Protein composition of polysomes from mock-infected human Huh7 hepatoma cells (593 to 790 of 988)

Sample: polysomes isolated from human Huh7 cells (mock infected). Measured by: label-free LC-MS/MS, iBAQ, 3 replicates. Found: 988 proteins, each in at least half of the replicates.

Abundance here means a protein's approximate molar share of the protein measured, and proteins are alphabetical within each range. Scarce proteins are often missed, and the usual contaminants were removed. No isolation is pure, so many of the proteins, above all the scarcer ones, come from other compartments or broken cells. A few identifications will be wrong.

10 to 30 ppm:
symbol,accession,protein name,usual location
ALDOC,P09972,Fructose-bisphosphate aldolase C,
ARRB1,P49407,Beta-arrestin-1,cytoplasm and nucleus
CCT2,P78371,T-complex protein 1 subunit beta,cytoplasm
CSE1L,P55060,Exportin-2,cytoplasm and nucleus
DNAJA2,O60884,DnaJ homolog subfamily A member 2,membrane
GEMIN4,P57678,Gem-associated protein 4,cytoplasm and nucleus
GGCX,P38435,Vitamin K-dependent gamma-carboxylase,endoplasmic reticulum
GLB1,P16278,Beta-galactosidase,lysosome and cytoplasm
KNOP1,Q1ED39,Lysine-rich nucleolar protein 1,nucleus and nucleolus
LIG3,P49916,DNA ligase 3,mitochondrion and nucleus
LMAN2,Q12907,Vesicular integral-membrane protein VIP36,endoplasmic reticulum and Golgi
MCM4,P33991,DNA replication licensing factor MCM4,nucleus and chromosome
PLEC,Q15149,Plectin,cytoplasm and cytoskeleton
PRRC2A,P48634,Protein PRRC2A,cytoplasm and nucleus
PRRC2C,Q9Y520,Protein PRRC2C,cytoplasm and stress granule
RBBP7,Q16576,Histone-binding protein RBBP7,nucleus
RBM42,Q9BTD8,RNA-binding protein 42,nucleus and cytoplasm
RFC2,P35250,Replication factor C subunit 2,nucleus
RRP12,Q5JTH9,RRP12-like protein,nucleus and nucleolus
SMARCC1,Q92922,SWI/SNF complex subunit SMARCC1,nucleus and cytoplasm
SNURF,Q9Y675,SNRPN upstream reading frame protein,nucleus
UGT2B10/ATP5F1C,P36537,UDP-glucuronosyltransferase 2B10,microsome membrane and endoplasmic reticulum

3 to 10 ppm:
gene name,accession,description,usual location
AATF,Q9NY61,Protein AATF,nucleus and nucleolus
ABCF1,Q8NE71,ATP-binding cassette sub-family F member 1,cytoplasm and nucleus
ABHD3,Q8WU67,Phospholipase ABHD3,membrane
ACTR2,P61160,Actin-related protein 2,cytoplasm and cytoskeleton
AGO2/AGO3,Q9UKV8,Protein argonaute-2,cytoplasm and p-body
AKAP17A,Q02040,A-kinase anchor protein 17A,nucleus
ALDH3A2,P51648,Aldehyde dehydrogenase family 3 member A2,microsome membrane and endoplasmic reticulum
AP2A1/AP2A2,O95782,AP-2 complex subunit alpha-1,cell membrane and membrane
AP3B1,O00203,AP-3 complex subunit beta-1,cytoplasmic vesicle and clathrin-coated vesicle membrane
AP3D1,O14617,AP-3 complex subunit delta-1,cytoplasm and Golgi
BAZ1B,Q9UIG0,Tyrosine-protein kinase BAZ1B,nucleus
BCLAF1,Q9NYF8,Bcl-2-associated transcription factor 1,cytoplasm and nucleus
CAMK2D,Q13557,Calcium/calmodulin-dependent protein kinase type II subunit delta,cell membrane and sarcolemma
CCDC47,Q96A33,PAT complex subunit CCDC47,endoplasmic reticulum and rough endoplasmic reticulum membrane
CCT4,P50991,T-complex protein 1 subunit delta,cytoplasm and melanosome
CCT5,P48643,T-complex protein 1 subunit epsilon,cytoplasm and cytoskeleton
CCT7,Q99832,T-complex protein 1 subunit eta,cytoplasm
CCT8,P50990,T-complex protein 1 subunit theta,cytoplasm and cytoskeleton
CEBPZ,Q03701,CCAAT/enhancer-binding protein zeta,nucleus
CKB,P12277,Creatine kinase B-type,cytoplasm and cytosol
CLTA,P09496,Clathrin light chain A,cytoplasmic vesicle membrane and membrane
CLTC,Q00610,Clathrin heavy chain 1,cytoplasmic vesicle membrane and membrane
CNFN,Q9BYD5,Cornifelin,cytoplasm
COIL,P38432,Coilin,nucleus and cajal body
COL18A1,P39060,Collagen alpha-1(XVIII) chain,secreted and extracellular space
COPB1,P53618,Coatomer subunit beta,cytoplasm and Golgi
COPS3,Q9UNS2,COP9 signalosome complex subunit 3,cytoplasm and nucleus
CPSF6,Q16630,Cleavage and polyadenylation specificity factor subunit 6,nucleus and nucleoplasm
CRB1,P82279,Protein crumbs homolog 1,apical cell membrane and secreted
CSNK1D/IDH2,P48730,Casein kinase I isoform delta,cytoplasm and nucleus
CTBS,Q01459,Di-N-acetylchitobiase,lysosome
CTNNA2,P26232,Catenin alpha-2,cell membrane and cytoplasm
CTNND1,O60716,Catenin delta-1,cell junction and adherens junction
CTSA,P10619,Lysosomal protective protein,lysosome
CTTN,Q14247,Src substrate cortactin,cytoplasm and cytoskeleton
CYP51A1,Q16850,Lanosterol 14-alpha demethylase,endoplasmic reticulum and microsome membrane
DDX1,Q92499,ATP-dependent RNA helicase DDX1,nucleus and cytoplasm
DDX19A,Q9NUU7,ATP-dependent RNA helicase DDX19A,cytoplasm and nucleus
DDX41,Q9UJV9,Probable ATP-dependent RNA helicase DDX41,nucleus and cytoplasm
DDX47,Q9H0S4,Probable ATP-dependent RNA helicase DDX47,nucleus and nucleolus
DDX55,Q8NHQ9,ATP-dependent RNA helicase DDX55,nucleus and nucleoplasm
DEK,P35659,Protein DEK,nucleus
DPM1,O60762,Dolichol-phosphate mannosyltransferase subunit 1,endoplasmic reticulum
DPYSL3,Q14195,Dihydropyrimidinase-related protein 3,cytoplasm and cell projection
DUSP9,Q99956,Dual specificity protein phosphatase 9,cytoplasm
DYNC1H1,Q14204,Cytoplasmic dynein 1 heavy chain 1,cytoplasm and cytoskeleton
DYNC2I2/DNAJA3,Q96EX3,Cytoplasmic dynein 2 intermediate chain 2,cytoplasm and cytoskeleton
EHD1,Q9H4M9,EH domain-containing protein 1,recycling endosome membrane and early endosome membrane
EIF2B4,Q9UI10,Translation initiation factor eIF2B subunit delta,cytoplasm and cytosol
ELOVL1,Q9BW60,Very long chain fatty acid elongase 1,endoplasmic reticulum
FAF2,Q96CS3,FAS-associated factor 2,cytoplasm and lipid droplet
FAM120A,Q9NZB2,Constitutive coactivator of PPAR-gamma-like protein 1,cytoplasm and cell membrane
FASN,P49327,Fatty acid synthase,cytoplasm and melanosome
FLNC,Q14315,Filamin-C,cytoplasm and membrane
FMR1,Q06787,Fragile X messenger ribonucleoprotein 1,cytoplasm and cytoplasmic ribonucleoprotein granule
FXR1,P51114,RNA-binding protein FXR1,cytoplasm and cytoplasmic ribonucleoprotein granule
GANAB,Q14697,Neutral alpha-glucosidase AB,endoplasmic reticulum and Golgi
GAS2L3,Q86XJ1,GAS2-like protein 3,cytoplasm and cytoskeleton
GNAT1,P11488,Guanine nucleotide-binding protein G(t) subunit alpha-1,cell projection and cilium
GNB1,P62873,Guanine nucleotide-binding protein G(I)/G(S)/G(T) subunit beta-1,
H2AX/H2AC1/H2AC21,P16104,Histone H2AX,nucleus and chromosome
HOXA4/TFAM,Q00056,Homeobox protein Hox-A4,nucleus
HSD17B11,Q8NBQ5,Estradiol 17-beta-dehydrogenase 11,endoplasmic reticulum and lipid droplet
HSD17B12,Q53GQ0,Very-long-chain 3-oxoacyl-CoA reductase,endoplasmic reticulum
HSP90B1,P14625,Endoplasmin,endoplasmic reticulum and sarcoplasmic reticulum lumen
ILVBL,A1L0T0,2-hydroxyacyl-CoA lyase 2,endoplasmic reticulum
IMMT,Q16891,MICOS complex subunit MIC60,mitochondrion
IPO4,Q8TEX9,Importin-4,cytoplasm and nucleus
IQGAP1,P46940,Ras GTPase-activating-like protein IQGAP1,cell membrane and nucleus
IQGAP3,Q86VI3,Ras GTPase-activating-like protein IQGAP3,
ITGAV,P06756,Integrin alpha-V,cell membrane and cell junction
ITGB1,P05556,Integrin beta-1,cell membrane and cell projection
KIF23,Q02241,Kinesin-like protein KIF23,nucleus and cytoplasm
KPNA4,O00629,Importin subunit alpha-3,cytoplasm and nucleus
KPNB1,Q14974,Importin subunit beta-1,cytoplasm and nucleus
LARP7,Q4G0J3,La-related protein 7,nucleus and nucleoplasm
LMAN1,P49257,Protein ERGIC-53,endoplasmic reticulum and Golgi
LMNA,P02545,Prelamin-A/C,nucleus and nucleoplasm
LMNB1,P20700,Lamin-B1,nucleus
MAGT1,Q9H0U3,Dolichyl-diphosphooligosaccharide--protein glycosyltransferase subunit MAGT1,cell membrane and endoplasmic reticulum
MAK16,Q9BXY0,Protein MAK16 homolog,nucleus and nucleolus
MAP4,P27816,Microtubule-associated protein 4,cytoplasm and cytoskeleton
MAP6D1,Q9H9H5,MAP6 domain-containing protein 1,Golgi and cytoplasm
MCM3,P25205,DNA replication licensing factor MCM3,nucleus and chromosome
MCM6,Q14566,DNA replication licensing factor MCM6,nucleus and chromosome
MED19,A0JLT2,Mediator of RNA polymerase II transcription subunit 19,nucleus
MIXL1,Q9H2W2,Homeobox protein MIXL1,nucleus
MKI67,P46013,Proliferation marker protein Ki-67,chromosome and nucleus
MORC2,Q9Y6X9,ATPase MORC2,nucleus and cytoplasm
MRPS27/IP6K1,Q92552,Small ribosomal subunit protein mS27,cytoplasm and mitochondrion
MTA2,O94776,Metastasis-associated protein MTA2,nucleus
MTCH2,Q9Y6C9,Mitochondrial carrier homolog 2,mitochondrion
MVB12A,Q96EY5,Multivesicular body subunit 12A,cytoplasm and nucleus
MXRA5,Q9NR99,Matrix-remodeling-associated protein 5,secreted
MYH10,P35580,Myosin-10,cell projection and lamellipodium
MYO6,Q9UM54,Unconventional myosin-VI,Golgi and nucleus
NACA,E9PAV3,"Nascent polypeptide-associated complex subunit alpha, muscle-specific form",cytoplasm and nucleus
NDUFV1/TSC2,P49821,"NADH dehydrogenase [ubiquinone] flavoprotein 1, mitochondrial",mitochondrion
NOC2L,Q9Y3T9,Nucleolar complex protein 2 homolog,nucleus and nucleoplasm
NOL10,Q9BSC4,Nucleolar protein 10,nucleus and nucleolus
NOP53,Q9NZM5,Ribosome biogenesis protein NOP53,nucleus and nucleolus
NUP93,Q8N1F7,Nuclear pore complex protein Nup93,nucleus and nuclear pore complex
NUP98,P52948,Nuclear pore complex protein Nup98-Nup96,nucleus and nuclear pore complex
NXF1,Q9UBU9,Nuclear RNA export factor 1,nucleus and nucleoplasm
OLA1,Q9NTK5,Obg-like ATPase 1,cytoplasm and nucleus
P4HA2,O15460,Prolyl 4-hydroxylase subunit alpha-2,endoplasmic reticulum
P4HB,P07237,Protein disulfide-isomerase,endoplasmic reticulum and melanosome
PABPC5,Q96DU9,Polyadenylate-binding protein 5,cytoplasm and mitochondrion
PBXIP1,Q96AQ6,Pre-B-cell leukemia transcription factor-interacting protein 1,cytoplasm and cytoskeleton
PCM1,Q15154,Pericentriolar material 1 protein,cytoplasm and cytoskeleton
PHGDH,O43175,D-3-phosphoglycerate dehydrogenase,
PIGU,Q9H490,GPI-anchor transamidase component PIGU,endoplasmic reticulum
PKP2,Q99959,Plakophilin-2,nucleus and cell junction
POLR1E,Q9GZS1,DNA-directed RNA polymerase I subunit RPA49,nucleus and nucleolus
POLR2H,P52434,"DNA-directed RNA polymerases I, II, and III subunit RPABC3",nucleus and nucleolus
PPIA,P62937,Peptidyl-prolyl cis-trans isomerase A,cytoplasm and secreted
PPIG,Q13427,Peptidyl-prolyl cis-trans isomerase G,nucleus
PRP4K,Q13523,Serine/threonine-protein kinase PRP4 homolog,nucleus and chromosome
PSAP,P07602,Prosaposin,lysosome and secreted
PSMC4,P43686,26S proteasome regulatory subunit 6B,cytoplasm and nucleus
PSMC6,P62333,26S proteasome regulatory subunit 10B,cytoplasm and nucleus
PTBP3,O95758,Polypyrimidine tract-binding protein 3,
PUM3,Q15397,Pumilio homolog 3,nucleus and nucleolus
PYCR2,Q96C36,Pyrroline-5-carboxylate reductase 2,cytoplasm and mitochondrion
RANGAP1,P46060,Ran GTPase-activating protein 1,cytoplasm and nucleus
RFC3,P40938,Replication factor C subunit 3,nucleus
RHOC,P08134,Rho-related GTP-binding protein RhoC,cell membrane and cleavage furrow
RRP7A,Q9Y3A4,Ribosomal RNA-processing protein 7 homolog A,nucleus and nucleolus
RTCB,Q9Y3I0,RNA-splicing ligase RtcB homolog,nucleus and cytoplasm
RUVBL2,Q9Y230,RuvB-like 2,nucleus and nucleoplasm
SART1,O43290,U4/U6.U5 tri-snRNP-associated protein 1,nucleus
SEC61B,P60468,Protein transport protein Sec61 subunit beta,endoplasmic reticulum
SF3B1,O75533,Splicing factor 3B subunit 1,nucleus
SF3B6,Q9Y3B4,Splicing factor 3B subunit 6,nucleus
SFXN1,Q9H9B4,Sideroflexin-1,mitochondrion
SKIC8,Q9GZS3,Superkiller complex protein 8,nucleus and cytoplasm
SLC30A2,Q9BRI3,Proton-coupled zinc antiporter SLC30A2,cytoplasmic vesicle and secretory vesicle membrane
SLC3A2,P08195,Amino acid transporter heavy chain SLC3A2,apical cell membrane and cell membrane
SLC6A20,Q9NP91,Sodium- and chloride-dependent transporter XTRP3,apical cell membrane
SNRPA1,P09661,U2 small nuclear ribonucleoprotein A',nucleus
SPATS2,Q86XZ4,Spermatogenesis-associated serine-rich protein 2,cytoplasm
SPOUT1,Q5T280,28S rRNA (uridine-N(3))-methyltransferase,cytoplasm and cytoskeleton
SREK1,Q8WXA9,Splicing regulatory glutamine/lysine-rich protein 1,nucleus
SRP68,Q9UHB9,Signal recognition particle subunit SRP68,cytoplasm and nucleus
SRP72,O76094,Signal recognition particle subunit SRP72,cytoplasm and endoplasmic reticulum
SRPRB,Q9Y5M8,Signal recognition particle receptor subunit beta,endoplasmic reticulum
SRSF10,O75494,Serine/arginine-rich splicing factor 10,nucleus and cytoplasm
TAF4,O00268,Transcription initiation factor TFIID subunit 4,nucleus
TAF5,Q15542,Transcription initiation factor TFIID subunit 5,nucleus
TARBP2,Q15633,RISC-loading complex subunit TARBP2,cytoplasm and perinuclear region
TBL3,Q12788,Transducin beta-like protein 3,nucleus and nucleolus
TCAF1,Q9Y4C2,TRPM8 channel-associated factor 1,cell membrane
TCERG1,O14776,Transcription elongation regulator 1,nucleus
TENT4B,Q8NDF8,Terminal nucleotidyltransferase 4B,nucleus and nucleolus
THOC3,Q96J01,THO complex subunit 3,nucleus
TM9SF3,Q9HD45,Transmembrane 9 superfamily member 3,membrane
TM9SF4,Q92544,Transmembrane 9 superfamily member 4,membrane and Golgi
TMED4,Q7Z7H5,Transmembrane emp24 domain-containing protein 4,endoplasmic reticulum
TOR4A,Q9NXH8,Torsin-4A,membrane
TPR,P12270,Nucleoprotein TPR,nucleus and nuclear pore complex
TRIM28,Q13263,Transcription intermediary factor 1-beta,nucleus
TRMT1L,Q7Z2T5,tRNA (guanine(27)-N(2))-dimethyltransferase,nucleus and nucleolus
TRPM8,Q7Z2W7,Transient receptor potential cation channel subfamily M member 8,cell membrane and membrane raft
TUBB2A,Q13885,Tubulin beta-2A chain,cytoplasm and cytoskeleton
U2SURP,O15042,U2 snRNP-associated SURP motif-containing protein,nucleus
UBE2V1,Q13404,Ubiquitin-conjugating enzyme E2 variant 1,nucleus
UBR2,Q8IWV8,E3 ubiquitin-protein ligase UBR2,nucleus and chromosome
UGDH,O60701,UDP-glucose 6-dehydrogenase,
VRK2,Q86Y07,Serine/threonine-protein kinase VRK2,cytoplasm and endoplasmic reticulum
WDR36,Q8NI36,WD repeat-containing protein 36,nucleus and nucleolus
WFS1,O76024,Wolframin,endoplasmic reticulum and cytoplasmic vesicle
YTHDF2,Q9Y5A9,YTH domain-containing family protein 2,cytoplasm and cytosol
YTHDF3/YTHDF1,Q7Z739,YTH domain-containing family protein 3,cytoplasm and cytosol
ZC3H15,Q8WU90,Zinc finger CCCH domain-containing protein 15,cytoplasm and nucleus
ZCCHC4,Q9H5U6,rRNA N(6)-adenosine-methyltransferase ZCCHC4,nucleus and nucleolus
ZNF648,Q5T619,Zinc finger protein 648,nucleus